**Proteins in guanidine extracts of human thoracic aortic aneurysm tissue prior to ion-exchange enrichment (rows 1–282 of 1976)**

Aneurysmal ascending aorta or aortic root from patients undergoing elective surgical repair was homogenized and extracted in 4 M guanidine hydrochloride to solubilize extracellular matrix. This extract is the input to a workflow that uses anion exchange to enrich proteoglycans and then heparin affinity to enrich basic matrix regulators and secreted factors. The extract was deglycosylated, digested with trypsin and analysed by label-free mass spectrometry.

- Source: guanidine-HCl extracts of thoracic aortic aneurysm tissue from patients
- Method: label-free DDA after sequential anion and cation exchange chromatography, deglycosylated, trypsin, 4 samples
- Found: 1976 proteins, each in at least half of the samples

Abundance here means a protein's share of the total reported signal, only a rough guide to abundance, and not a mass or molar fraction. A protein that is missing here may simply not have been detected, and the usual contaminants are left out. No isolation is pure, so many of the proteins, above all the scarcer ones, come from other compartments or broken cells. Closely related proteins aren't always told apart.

1. ALB – Albumin [P02768] — 18%, known location: secreted
2. ACTA2 – Actin, aortic smooth muscle [P62736] — 7.2%, known location: cytoplasm and cytoskeleton
3. FLNA – Filamin-A [P21333] — 6.8%, known location: cytoplasm and cell cortex
4. VIM – Vimentin [P08670] — 4.7%, known location: cytoplasm and cytoskeleton
5. HBB – Hemoglobin subunit beta [P68871] — 4.5%
6. VCAN – Versican core protein [P13611] — 3.2%, known location: secreted and extracellular space
7. TAGLN – Transgelin [Q01995] — 2.3%, known location: cytoplasm
8. HBA1 – Hemoglobin subunit alpha [P69905] — 2.2%
9. HSPG2 – Basement membrane-specific heparan sulfate proteoglycan core protein [P98160] — 1.6%, known location: secreted and extracellular space
10. COL6A3 – Collagen alpha-3(VI) chain [P12111] — 1.4%, known location: secreted and extracellular space
11. ACTG1 – Actin, cytoplasmic 2 [P63261] — 1.3%, known location: cytoplasm and cytoskeleton
12. FN1 – Fibronectin [P02751] — 1.3%, known location: secreted and extracellular space
13. ACTN4 – Alpha-actinin-4 [O43707] — 1.2%, known location: nucleus and cytoplasm
14. IGHG1 – Immunoglobulin heavy constant gamma 1 [P01857] — 1.1%, known location: secreted and cell membrane
15. OGN – Mimecan [P20774] — 1%, known location: secreted and extracellular space
16. CNN1 – Calponin-1 [P51911] — 0.97%
17. VCL – Vinculin [P18206] — 0.94%, known location: cell membrane and cell junction
18. COL14A1 – Collagen alpha-1(XIV) chain [Q05707] — 0.93%, known location: secreted and extracellular space
19. TF – Serotransferrin [P02787] — 0.92%, known location: secreted
20. PRELP – Prolargin [P51888] — 0.81%, known location: secreted and extracellular space
21. MFAP4 – Microfibril-associated glycoprotein 4 [P55083] — 0.8%, known location: secreted and extracellular space
22. AHNAK – Neuroblast differentiation-associated protein AHNAK [Q09666] — 0.77%, known location: nucleus
23. TLN1 – Talin-1 [Q9Y490] — 0.71%, known location: cell projection and ruffle membrane
24. BGN – Biglycan [P21810] — 0.68%, known location: secreted and extracellular space
25. ANXA2/ANXA2P2 – Annexin A2 [P07355] — 0.67%, known location: secreted and extracellular space
26. COL6A1 – Collagen alpha-1(VI) chain [P12109] — 0.63%, known location: secreted and extracellular space
27. ACTN1 – Alpha-actinin-1 [P12814] — 0.63%, known location: cytoplasm and cytoskeleton
28. EFEMP1 – EGF-containing fibulin-like extracellular matrix protein 1 [Q12805] — 0.61%, known location: secreted and extracellular space
29. GSN – Gelsolin [P06396] — 0.54%, known location: cytoplasm and cytoskeleton
30. LMNA – Prelamin-A/C [P02545] — 0.51%, known location: nucleus and nucleoplasm
31. SERPINA1 – Alpha-1-antitrypsin [P01009] — 0.5%, known location: secreted and endoplasmic reticulum
32. TAGLN2 – Transgelin-2 [P37802] — 0.45%
33. GAPDH – Glyceraldehyde-3-phosphate dehydrogenase [P04406] — 0.43%, known location: cytoplasm and cytosol
34. HSPB1 – Heat shock protein beta-1 [P04792] — 0.43%, known location: cytoplasm and nucleus
35. MYL9 – Myosin regulatory light polypeptide 9 [P24844] — 0.42%, known location: cytoplasm and cytoskeleton
36. LGALS1 – Galectin-1 [P09382] — 0.4%, known location: secreted and extracellular space
37. APCS – Serum amyloid P-component [P02743] — 0.39%, known location: secreted
38. ENO1 – Alpha-enolase [P06733] — 0.39%, known location: cytoplasm and cell membrane
39. COL6A2 – Collagen alpha-2(VI) chain [P12110] — 0.39%, known location: secreted and extracellular space
40. ANXA1 – Annexin A1 [P04083] — 0.37%, known location: nucleus and cytoplasm
41. PLS3 – Plastin-3 [P13797] — 0.37%, known location: cytoplasm
42. IGKC – Immunoglobulin kappa constant [P01834] — 0.36%, known location: secreted and cell membrane
43. ACTBL2 – Beta-actin-like protein 2 [Q562R1] — 0.35%, detected in 3 of 4, known location: cytoplasm and cytoskeleton
44. CLU – Clusterin [P10909] — 0.33%, known location: secreted and cytoplasm
45. HAPLN1 – Hyaluronan and proteoglycan link protein 1 [P10915] — 0.3%, known location: secreted and extracellular space
46. CALD1 – Caldesmon [Q05682] — 0.3%, known location: cytoplasm and cytoskeleton
47. LUM – Lumican [P51884] — 0.3%, known location: secreted and extracellular space
48. TUBA1B – Tubulin alpha-1B chain [P68363] — 0.29%, known location: cytoplasm and cytoskeleton
49. MFGE8 – Lactadherin [Q08431] — 0.29%, known location: membrane and secreted
50. CSRP1 – Cysteine and glycine-rich protein 1 [P21291] — 0.28%, known location: nucleus
51. CFH – Complement factor H [P08603] — 0.27%, known location: secreted
52. ANXA5 – Annexin A5 [P08758] — 0.27%
53. PKM – Pyruvate kinase PKM [P14618] — 0.25%, known location: cytoplasm and nucleus
54. TPM1 – Tropomyosin alpha-1 chain [P09493] — 0.25%, known location: cytoplasm and cytoskeleton
55. PPIA – Peptidyl-prolyl cis-trans isomerase A [P62937] — 0.25%, known location: cytoplasm and secreted
56. ADH1B/ADH1A – All-trans-retinol dehydrogenase [NAD(+)] ADH1B [P00325] — 0.24%, known location: cytoplasm
57. MYH11 – Myosin-11 [P35749] — 0.24%, known location: melanosome
58. PRDX1 – Peroxiredoxin-1 [Q06830] — 0.23%, known location: cytoplasm and melanosome
59. C3 – Complement C3 [P01024] — 0.23%, known location: secreted and cell surface
60. PEBP1 – Phosphatidylethanolamine-binding protein 1 [P30086] — 0.23%, known location: cytoplasm
61. FHL1 – Four and a half LIM domains protein 1 [Q13642] — 0.22%, known location: cytoplasm and nucleus
62. HTRA1 – Serine protease HTRA1 [Q92743] — 0.21%, known location: cell membrane and secreted
63. DSTN – Destrin [P60981] — 0.21%
64. PFN1 – Profilin-1 [P07737] — 0.21%, known location: cytoplasm and cytoskeleton
65. COL18A1 – Collagen alpha-1(XVIII) chain [P39060] — 0.21%, known location: secreted and extracellular space
66. ANKRD31 – Ankyrin repeat domain-containing protein 31 [Q8N7Z5] — 0.2%, known location: nucleus and chromosome
67. CFL1 – Cofilin-1 [P23528] — 0.2%, known location: nucleus and cytoplasm
68. COL12A1 – Collagen alpha-1(XII) chain [Q99715] — 0.2%, known location: secreted and extracellular space
69. LPP – Lipoma-preferred partner [Q93052] — 0.19%, known location: nucleus and cytoplasm
70. FBLN1 – Fibulin-1 [P23142] — 0.19%, known location: secreted and extracellular space
71. APOA1 – Apolipoprotein A-I [P02647] — 0.19%, known location: secreted
72. TUBB4B – Tubulin beta-4B chain [P68371] — 0.18%, known location: cytoplasm and cytoskeleton
73. HPX – Hemopexin [P02790] — 0.18%, known location: secreted
74. TPI1 – Triosephosphate isomerase [P60174] — 0.18%, known location: cytoplasm
75. SOD3 – Extracellular superoxide dismutase [Cu-Zn] [P08294] — 0.17%, known location: secreted and extracellular space
76. GSTP1 – Glutathione S-transferase P [P09211] — 0.17%, known location: cytoplasm and mitochondrion
77. FBLN5 – Fibulin-5 [Q9UBX5] — 0.17%, known location: secreted and extracellular space
78. TNS1 – Tensin-1 [Q9HBL0] — 0.17%, known location: cell surface and cell junction
79. PGK1 – Phosphoglycerate kinase 1 [P00558] — 0.17%, known location: cytoplasm and cytosol
80. LDHA – L-lactate dehydrogenase A chain [P00338] — 0.16%, known location: cytoplasm
81. A2M – Alpha-2-macroglobulin [P01023] — 0.16%, known location: secreted
82. MYH10 – Myosin-10 [P35580] — 0.16%, known location: cell projection and lamellipodium
83. CNN3 – Calponin-3 [Q15417] — 0.16%
84. HSPA1A/HSPA1B – Heat shock 70 kDa protein 1A [P0DMV8] — 0.15%, known location: cytoplasm and nucleus
85. EEF1A1/EEF1A1P5 – Elongation factor 1-alpha 1 [P68104] — 0.15%, known location: cytoplasm and nucleus
86. IGLC3/IGLC2 – Immunoglobulin lambda constant 3 [P0DOY3] — 0.15%, known location: secreted and cell membrane
87. TINAGL1 – Tubulointerstitial nephritis antigen-like [Q9GZM7] — 0.15%, known location: secreted
88. SOD1 – Superoxide dismutase [Cu-Zn] [P00441] — 0.15%, known location: cytoplasm and nucleus
89. FMOD – Fibromodulin [Q06828] — 0.15%, known location: secreted and extracellular space
90. CRIP2 – Cysteine-rich protein 2 [P52943] — 0.14%
91. MYL6 – Myosin light polypeptide 6 [P60660] — 0.14%
92. PDLIM7 – PDZ and LIM domain protein 7 [Q9NR12] — 0.14%, known location: cytoplasm and cytoskeleton
93. ANXA6 – Annexin A6 [P08133] — 0.14%, known location: cytoplasm and melanosome
94. MSN – Moesin [P26038] — 0.14%, known location: cell membrane and cytoplasm
95. IGFBP7 – Insulin-like growth factor-binding protein 7 [Q16270] — 0.14%, known location: secreted
96. ACAN – Aggrecan core protein [P16112] — 0.13%, known location: secreted and extracellular space
97. CA1 – Carbonic anhydrase 1 [P00915] — 0.13%, known location: cytoplasm
98. LYZ – Lysozyme C [P61626] — 0.13%, known location: secreted
99. APOH – Beta-2-glycoprotein 1 [P02749] — 0.13%, known location: secreted
100. SPTAN1 – Spectrin alpha chain, non-erythrocytic 1 [Q13813] — 0.12%, known location: cytoplasm and cytoskeleton
101. DPT – Dermatopontin [Q07507] — 0.12%, known location: secreted and extracellular space
102. ALDOA – Fructose-bisphosphate aldolase A [P04075] — 0.12%, known location: cytoplasm and myofibril
103. VTN – Vitronectin [P04004] — 0.12%, known location: secreted and extracellular space
104. LMCD1 – LIM and cysteine-rich domains protein 1 [Q9NZU5] — 0.11%, known location: cytoplasm and nucleus
105. YWHAZ – 14-3-3 protein zeta/delta [P63104] — 0.11%, known location: cytoplasm and melanosome
106. FLNC – Filamin-C [Q14315] — 0.11%, known location: cytoplasm and membrane
107. SERPINC1 – Antithrombin-III [P01008] — 0.11%, known location: secreted and extracellular space
108. CAVIN1 – Caveolae-associated protein 1 [Q6NZI2] — 0.11%, known location: membrane and caveola
109. MYH9 – Myosin-9 [P35579] — 0.1%, known location: cytoplasm and cytoskeleton
110. EHD2 – EH domain-containing protein 2 [Q9NZN4] — 0.1%, known location: cell membrane and membrane
111. IGHG2 – Immunoglobulin heavy constant gamma 2 [P01859] — 0.1%, known location: secreted and cell membrane
112. GC – Vitamin D-binding protein [P02774] — 0.1%, known location: secreted
113. PGM5 – Phosphoglucomutase-like protein 5 [Q15124] — 0.098%, known location: cell junction and adherens junction
114. IGHA1 – Immunoglobulin heavy constant alpha 1 [P01876] — 0.095%, known location: secreted and cell membrane
115. LTBP2 – Latent-transforming growth factor beta-binding protein 2 [Q14767] — 0.092%, known location: secreted and extracellular space
116. AOC3 – Amine oxidase [copper-containing] 3 [Q16853] — 0.092%, known location: cell membrane
117. DPYSL3 – Dihydropyrimidinase-related protein 3 [Q14195] — 0.091%, known location: cytoplasm and cell projection
118. HSPA8 – Heat shock cognate 71 kDa protein [P11142] — 0.09%, known location: cytoplasm and melanosome
119. LTBP4 – Latent-transforming growth factor beta-binding protein 4 [Q8N2S1] — 0.09%, known location: secreted and extracellular space
120. WDR1 – WD repeat-containing protein 1 [O75083] — 0.09%, known location: cytoplasm and cytoskeleton
121. LTBP1 – Latent-transforming growth factor beta-binding protein 1 [Q14766] — 0.09%, known location: secreted and extracellular space
122. SORBS1 – Sorbin and SH3 domain-containing protein 1 [Q9BX66] — 0.089%, known location: cell junction and adherens junction
123. AEBP1 – Adipocyte enhancer-binding protein 1 [Q8IUX7] — 0.089%, known location: secreted and cytoplasm
124. TPM3 – Tropomyosin alpha-3 chain [P06753] — 0.087%, known location: cytoplasm and cytoskeleton
125. TGM2 – Protein-glutamine gamma-glutamyltransferase 2 [P21980] — 0.087%, known location: cytoplasm and cytosol
126. IQGAP1 – Ras GTPase-activating-like protein IQGAP1 [P46940] — 0.086%, known location: cell membrane and nucleus
127. FBLIM1 – Filamin-binding LIM protein 1 [Q8WUP2] — 0.085%, known location: cell junction and focal adhesion
128. SPTBN1 – Spectrin beta chain, non-erythrocytic 1 [Q01082] — 0.083%, known location: cytoplasm and cytoskeleton
129. PRDX6 – Peroxiredoxin-6 [P30041] — 0.083%, known location: cytoplasm and lysosome
130. DCN – Decorin [P07585] — 0.081%, known location: secreted and extracellular space
131. PDIA3 – Protein disulfide-isomerase A3 [P30101] — 0.078%, known location: endoplasmic reticulum and melanosome
132. LRP1 – Prolow-density lipoprotein receptor-related protein 1 [Q07954] — 0.078%, known location: cell membrane and membrane
133. SERPINA3 – Alpha-1-antichymotrypsin [P01011] — 0.078%, known location: secreted
134. HP – Haptoglobin [P00738] — 0.078%, known location: secreted
135. PALLD – Palladin [Q8WX93] — 0.077%, known location: cytoplasm and cytoskeleton
136. H4C1 – Histone H4 [P62805] — 0.077%, known location: nucleus and chromosome
137. C4A – Complement C4-A [P0C0L4] — 0.077%, known location: secreted and synapse
138. PRDX2 – Peroxiredoxin-2 [P32119] — 0.076%, known location: cytoplasm
139. TTR – Transthyretin [P02766] — 0.074%, known location: secreted and cytoplasm
140. DPYSL2 – Dihydropyrimidinase-related protein 2 [Q16555] — 0.073%, known location: cytoplasm and cytosol
141. IGHM – Immunoglobulin heavy constant mu [P01871] — 0.072%, known location: secreted and cell membrane
142. ADH5 – Alcohol dehydrogenase class-3 [P11766] — 0.071%, known location: cytoplasm
143. FGB – Fibrinogen beta chain [P02675] — 0.07%, known location: secreted
144. ZYX – Zyxin [Q15942] — 0.07%, known location: cytoplasm and cytoskeleton
145. CTSD – Cathepsin D [P07339] — 0.068%, known location: lysosome and melanosome
146. HSP90AA1 – Heat shock protein HSP 90-alpha [P07900] — 0.068%, known location: nucleus and cytoplasm
147. ATP5F1B – ATP synthase F(1) complex subunit beta, mitochondrial [P06576] — 0.067%, known location: mitochondrion
148. HSP90B1 – Endoplasmin [P14625] — 0.066%, known location: endoplasmic reticulum and sarcoplasmic reticulum lumen
149. H2BC15/H2BC13/H2BC9/… – Histone H2B type 1-N [Q99877] — 0.066%, known location: nucleus and chromosome
150. APOA4 – Apolipoprotein A-IV [P06727] — 0.066%, known location: secreted
151. APOE – Apolipoprotein E [P02649] — 0.066%, known location: secreted and extracellular space
152. PARK7 – Parkinson disease protein 7 [Q99497] — 0.066%, known location: cell membrane and cytoplasm
153. HSPA5 – Endoplasmic reticulum chaperone BiP [P11021] — 0.066%, known location: endoplasmic reticulum and melanosome
154. PLG – Plasminogen [P00747] — 0.063%, known location: secreted
155. ANXA4 – Annexin A4 [P09525] — 0.063%, known location: zymogen granule membrane
156. SORBS2 – Sorbin and SH3 domain-containing protein 2 [O94875] — 0.062%, known location: cytoplasm and perinuclear region
157. CFB – Complement factor B [P00751] — 0.062%, known location: secreted and cell surface
158. ITGB1 – Integrin beta-1 [P05556] — 0.062%, known location: cell membrane and cell projection
159. PDLIM5 – PDZ and LIM domain protein 5 [Q96HC4] — 0.061%, known location: postsynaptic density and presynapse
160. P4HB – Protein disulfide-isomerase [P07237] — 0.06%, known location: endoplasmic reticulum and melanosome
161. RPS27A/UBC/UBB/… – Ubiquitin-ribosomal protein eS31 fusion protein [P62979] — 0.06%, known location: cytoplasm and nucleus
162. PLEC – Plectin [Q15149] — 0.06%, known location: cytoplasm and cytoskeleton
163. CAP1 – Adenylyl cyclase-associated protein 1 [Q01518] — 0.06%, known location: cell membrane
164. FGG – Fibrinogen gamma chain [P02679] — 0.059%, known location: secreted
165. MYLK – Myosin light chain kinase, smooth muscle [Q15746] — 0.059%, known location: cytoplasm and cell projection
166. HBD – Hemoglobin subunit delta [P02042] — 0.058%
167. CRIP1 – Cysteine-rich protein 1 [P50238] — 0.058%
168. LMOD1 – Leiomodin-1 [P29536] — 0.057%, known location: cytoplasm and myofibril
169. PARVA – Alpha-parvin [Q9NVD7] — 0.057%, known location: cell junction and focal adhesion
170. CALR – Calreticulin [P27797] — 0.056%, known location: endoplasmic reticulum and cytoplasm
171. PDLIM3 – PDZ and LIM domain protein 3 [Q53GG5] — 0.053%, known location: cytoplasm and myofibril
172. ADH1C – Alcohol dehydrogenase 1C [P00326] — 0.053%, known location: cytoplasm
173. LGALS3BP – Galectin-3-binding protein [Q08380] — 0.052%, known location: secreted and extracellular space
174. S100A4 – Protein S100-A4 [P26447] — 0.052%, known location: secreted and nucleus
175. PDLIM1 – PDZ and LIM domain protein 1 [O00151] — 0.051%, known location: cytoplasm and cytoskeleton
176. CSRP2 – Cysteine and glycine-rich protein 2 [Q16527] — 0.05%, known location: nucleus
177. BLVRB – Flavin reductase (NADPH) [P30043] — 0.05%, known location: cytoplasm
178. PPIB – Peptidyl-prolyl cis-trans isomerase B [P23284] — 0.048%, known location: virion and endoplasmic reticulum
179. AMBP – Protein AMBP [P02760] — 0.048%, known location: secreted and endoplasmic reticulum
180. FERMT2 – Fermitin family homolog 2 [Q96AC1] — 0.048%, known location: cytoplasm and cell cortex
181. TGFB1I1 – Transforming growth factor beta-1-induced transcript 1 protein [O43294] — 0.046%, known location: cell junction and focal adhesion
182. CNN2 – Calponin-2 [Q99439] — 0.046%
183. ABI3BP – Target of Nesh-SH3 [Q7Z7G0] — 0.045%, known location: secreted
184. CRYAB – Alpha-crystallin B chain [P02511] — 0.045%, known location: cytoplasm and nucleus
185. SERPINF1 – Pigment epithelium-derived factor [P36955] — 0.045%, known location: secreted and melanosome
186. NME2 – Nucleoside diphosphate kinase B [P22392] — 0.044%, known location: cytoplasm and cell projection
187. TUBB – Tubulin beta chain [P07437] — 0.044%, known location: cytoplasm and cytoskeleton
188. TES – Testin [Q9UGI8] — 0.043%, known location: cytoplasm and cell junction
189. HNRNPA2B1 – Heterogeneous nuclear ribonucleoproteins A2/B1 [P22626] — 0.042%, known location: nucleus and nucleoplasm
190. GDI2 – Rab GDP dissociation inhibitor beta [P50395] — 0.042%, known location: cytoplasm and membrane
191. TPM4 – Tropomyosin alpha-4 chain [P67936] — 0.042%, known location: cytoplasm and cytoskeleton
192. TGFBI – Transforming growth factor-beta-induced protein ig-h3 [Q15582] — 0.041%, known location: secreted and extracellular space
193. FRZB – Secreted frizzled-related protein 3 [Q92765] — 0.041%, known location: secreted
194. H2AC18/H2AC11/H2AC14/… – Histone H2A type 2-A [Q6FI13] — 0.041%, known location: nucleus and chromosome
195. A1BG – Alpha-1B-glycoprotein [P04217] — 0.041%, known location: secreted
196. CLIC4 – Chloride intracellular channel protein 4 [Q9Y696] — 0.04%, known location: cytoplasm and cytoskeleton
197. VCP – Transitional endoplasmic reticulum ATPase [P55072] — 0.04%, known location: cytoplasm and cytosol
198. MDH1 – Malate dehydrogenase, cytoplasmic [P40925] — 0.039%, known location: cytoplasm and cytosol
199. PYGB – Glycogen phosphorylase, brain form [P11216] — 0.038%
200. LDHB – L-lactate dehydrogenase B chain [P07195] — 0.038%, known location: cytoplasm and mitochondrion
201. POSTN – Periostin [Q15063] — 0.038%, known location: Golgi and secreted
202. ILK – Scaffold protein ILK [Q13418] — 0.038%, known location: cell junction and focal adhesion
203. KNG1 – Kininogen-1 [P01042] — 0.037%, known location: secreted and extracellular space
204. FGA – Fibrinogen alpha chain [P02671] — 0.037%, known location: secreted
205. PGAM1 – Phosphoglycerate mutase 1 [P18669] — 0.037%
206. SFRP1 – Secreted frizzled-related protein 1 [Q8N474] — 0.036%, known location: secreted
207. MAP1B – Microtubule-associated protein 1B [P46821] — 0.036%, known location: cytoplasm and cytoskeleton
208. CLTC – Clathrin heavy chain 1 [Q00610] — 0.036%, known location: cytoplasmic vesicle membrane and membrane
209. TNXB – Tenascin-X [P22105] — 0.036%, known location: secreted and extracellular space
210. TXN – Thioredoxin [P10599] — 0.036%, known location: nucleus and cytoplasm
211. CAVIN3 – Caveolae-associated protein 3 [Q969G5] — 0.035%, known location: cytoplasm and membrane
212. ANG – Angiogenin [P03950] — 0.035%, known location: secreted and nucleus
213. COL4A1 – Collagen alpha-1(IV) chain [P02462] — 0.035%, known location: secreted and extracellular space
214. CBR1 – Carbonyl reductase [NADPH] 1 [P16152] — 0.035%, known location: cytoplasm
215. HMGB1/HMGB1P1 – High mobility group protein B1 [P09429] — 0.034%, known location: nucleus and chromosome
216. RNH1 – Ribonuclease inhibitor [P13489] — 0.034%, known location: cytoplasm and nucleus
217. ATP5F1A – ATP synthase F(1) complex subunit alpha, mitochondrial [P25705] — 0.034%, known location: mitochondrion and cell membrane
218. F9 – Coagulation factor IX [P00740] — 0.033%, known location: secreted
219. AHSG – Alpha-2-HS-glycoprotein [P02765] — 0.033%, known location: secreted
220. C4BPA – C4b-binding protein alpha chain [P04003] — 0.033%, known location: secreted
221. RNASE4 – Ribonuclease 4 [P34096] — 0.033%, known location: secreted
222. IGHG3 – Immunoglobulin heavy constant gamma 3 [P01860] — 0.032%, known location: secreted and cell membrane
223. LAMA5 – Laminin subunit alpha-5 [O15230] — 0.032%, known location: secreted and extracellular space
224. TNC – Tenascin [P24821] — 0.032%, known location: secreted and extracellular space
225. TKT – Transketolase [P29401] — 0.032%
226. SERPING1 – Plasma protease C1 inhibitor [P05155] — 0.032%, known location: secreted
227. NEXN – Nexilin [Q0ZGT2] — 0.032%, known location: cytoplasm and cytoskeleton
228. CDH13 – Cadherin-13 [P55290] — 0.031%, known location: cell membrane and cytoplasm
229. SELENBP1 – Methanethiol oxidase [Q13228] — 0.031%, known location: nucleus and cytoplasm
230. SERPINA4 – Kallistatin [P29622] — 0.031%, known location: secreted
231. ANXA11 – Annexin A11 [P50995] — 0.031%, known location: cytoplasm and melanosome
232. PRKAR2A – cAMP-dependent protein kinase type II-alpha regulatory subunit [P13861] — 0.031%, known location: cytoplasm and cell membrane
233. CFD – Complement factor D [P00746] — 0.03%, known location: secreted
234. MYO1C – Unconventional myosin-Ic [O00159] — 0.03%, known location: cytoplasm and nucleus
235. EIF5A/EIF5A2/EIF5AL1 – Eukaryotic translation initiation factor 5A-1 [P63241] — 0.03%, known location: cytoplasm and nucleus
236. FKBP1A – Peptidyl-prolyl cis-trans isomerase FKBP1A [P62942] — 0.029%, known location: cytoplasm and cytosol
237. SPEN – Msx2-interacting protein [Q96T58] — 0.029%, known location: nucleus
238. CP – Ceruloplasmin [P00450] — 0.029%, known location: secreted
239. ARPC2 – Actin-related protein 2/3 complex subunit 2 [O15144] — 0.029%, known location: cytoplasm and cytoskeleton
240. PCOLCE – Procollagen C-endopeptidase enhancer 1 [Q15113] — 0.029%, known location: secreted
241. FHL2 – Four and a half LIM domains protein 2 [Q14192] — 0.029%, known location: cytoplasm and nucleus
242. SYNPO2 – Synaptopodin-2 [Q9UMS6] — 0.029%, known location: nucleus and cytoplasm
243. HSP90AB1 – Heat shock protein HSP 90-beta [P08238] — 0.028%, known location: cytoplasm and melanosome
244. CYB5R3 – NADH-cytochrome b5 reductase 3 [P00387] — 0.028%, known location: endoplasmic reticulum and mitochondrion
245. HAPLN3 – Hyaluronan and proteoglycan link protein 3 [Q96S86] — 0.028%, known location: secreted and extracellular space
246. EEF2 – Elongation factor 2 [P13639] — 0.028%, known location: cytoplasm and nucleus
247. F2 – Prothrombin [P00734] — 0.028%, known location: secreted and extracellular space
248. ITGA1 – Integrin alpha-1 [P56199] — 0.027%, known location: membrane
249. ARHGDIA – Rho GDP-dissociation inhibitor 1 [P52565] — 0.027%, known location: cytoplasm
250. LASP1 – LIM and SH3 domain protein 1 [Q14847] — 0.026%, known location: cytoplasm and cell cortex
251. ESD – S-formylglutathione hydrolase [P10768] — 0.026%, known location: cytoplasm and cytoplasmic vesicle
252. CSTB – Cystatin-B [P04080] — 0.026%, known location: cytoplasm and nucleus
253. CA2 – Carbonic anhydrase 2 [P00918] — 0.026%, known location: cytoplasm and cell membrane
254. COL4A2 – Collagen alpha-2(IV) chain [P08572] — 0.026%, known location: secreted and extracellular space
255. MAP4 – Microtubule-associated protein 4 [P27816] — 0.025%, known location: cytoplasm and cytoskeleton
256. COL15A1 – Collagen alpha-1(XV) chain [P39059] — 0.025%, known location: secreted and extracellular space
257. C1QC – Complement C1q subcomponent subunit C [P02747] — 0.025%, known location: secreted and cell surface
258. C1QB – Complement C1q subcomponent subunit B [P02746] — 0.025%, known location: secreted and cell surface
259. ST13/ST13P5/ST13P4 – Hsc70-interacting protein [P50502] — 0.025%, known location: cytoplasm
260. AK1 – Adenylate kinase isoenzyme 1 [P00568] — 0.025%, known location: cytoplasm
261. ACTR3 – Actin-related protein 3 [P61158] — 0.024%, known location: cytoplasm and cytoskeleton
262. HINT1 – Adenosine 5'-monophosphoramidase HINT1 [P49773] — 0.024%, known location: cytoplasm and nucleus
263. CLIC1 – Chloride intracellular channel protein 1 [O00299] — 0.024%, known location: nucleus and cytoplasm
264. LAMC1 – Laminin subunit gamma-1 [P11047] — 0.024%, known location: secreted and extracellular space
265. GNB1 – Guanine nucleotide-binding protein G(I)/G(S)/G(T) subunit beta-1 [P62873] — 0.024%
266. UCHL1 – Ubiquitin carboxyl-terminal hydrolase isozyme L1 [P09936] — 0.024%, known location: cytoplasm and endoplasmic reticulum
267. ALDH1A1 – Aldehyde dehydrogenase 1A1 [P00352] — 0.023%, known location: cytoplasm and cytosol
268. EHD3 – EH domain-containing protein 3 [Q9NZN3] — 0.023%, known location: recycling endosome membrane and cell membrane
269. HNRNPK – Heterogeneous nuclear ribonucleoprotein K [P61978] — 0.023%, known location: cytoplasm and nucleus
270. UBA1 – Ubiquitin-like modifier-activating enzyme 1 [P22314] — 0.023%, known location: cytoplasm and mitochondrion
271. CAPN2 – Calpain-2 catalytic subunit [P17655] — 0.023%, known location: cytoplasm and cell membrane
272. DMD – Dystrophin [P11532] — 0.023%, known location: cell membrane and sarcolemma
273. CAV1 – Caveolin-1 [Q03135] — 0.023%, known location: Golgi and cell membrane
274. NID1 – Nidogen-1 [P14543] — 0.022%, known location: secreted and extracellular space
275. LAMB2 – Laminin subunit beta-2 [P55268] — 0.022%, known location: secreted and extracellular space
276. ITIH1 – Inter-alpha-trypsin inhibitor heavy chain H1 [P19827] — 0.022%, known location: secreted
277. THBS2 – Thrombospondin-2 [P35442] — 0.022%
278. MYL12B/MYL12A – Myosin regulatory light chain 12B [O14950] — 0.022%
279. YWHAB – 14-3-3 protein beta/alpha [P31946] — 0.022%, known location: cytoplasm and melanosome
280. RNASE1 – Ribonuclease pancreatic [P07998] — 0.021%, known location: secreted
281. RHOA – Transforming protein RhoA [P61586] — 0.021%, known location: cell membrane and cytoplasm
282. CAPZB – F-actin-capping protein subunit beta [P47756] — 0.021%, known location: cytoplasm and cytoskeleton

Albumin is the most abundant protein, and hemoglobin, transferrin and immunoglobulins also rank high, reflecting blood held in the vessel wall. Smooth muscle proteins (smooth muscle actin, transgelin, calponin-1) and matrix components such as versican, perlecan, collagen VI and mimecan make up much of the rest.